N-Oleoylethanolamine

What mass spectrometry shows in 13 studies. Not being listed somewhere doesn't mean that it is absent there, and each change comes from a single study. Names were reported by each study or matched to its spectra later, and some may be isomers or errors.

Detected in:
• blood plasma (Homo sapiens)  2 studies
• feces (Homo sapiens)  2 studies
• mother bulb (Corydalis yanhusuo)  1 study
• son bulb (Corydalis yanhusuo)  1 study
• fruit (Eriobotrya japonica)  1 study
• blood serum (Homo sapiens)  1 study
• thyroid (Homo sapiens)  1 study
• brain (Mus musculus)  1 study
• microglia (Mus musculus)  1 study
• cortex (Mus musculus)  1 study
• blood plasma (Rattus norvegicus)  1 study
• feces (microbial community with Homo sapiens)  1 study

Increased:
• plasma of adult male Sprague-Dawley rats; albiflorin vs saline, in chronically stressed rats: 1.5× (n=8)
• human stool samples; Crohn's disease vs non-IBD controls: 4.1× (n=56)
• mother bulbs of field-grown Corydalis yanhusuo; maturity period vs expansion period: 1.8× (n=3)